Equus caballus ATP synthase subunit b (ATP5PB) [A0A9L0TAR1]

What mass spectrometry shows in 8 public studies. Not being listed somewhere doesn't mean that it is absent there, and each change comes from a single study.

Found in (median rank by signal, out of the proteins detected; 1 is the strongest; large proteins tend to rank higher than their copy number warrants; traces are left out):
* left ventricle  rank 91 of 2700 (1 study)
* left atrium  rank 110 of 2800 (2 studies, 100 to 120)
* right atrium  rank 120 of 3000 (1 study)
* endometrium  rank 360 of 2000 (1 study)
* sperm  rank 130 of 200 (1 study)
* yolk sac fluid  rank 360 of 660 (1 study)
* common digital extensor tendon  rank 1100 of 3800 (1 study)
* deep digital flexor tendon  rank 1100 of 3900 (1 study)
* superficial digital flexor tendon  rank 1200 of 4600 (1 study)
* myofibroblasts  rank 1300 of 3200 (1 study)
* articular cartilage  rank 1700 of 3000 (1 study)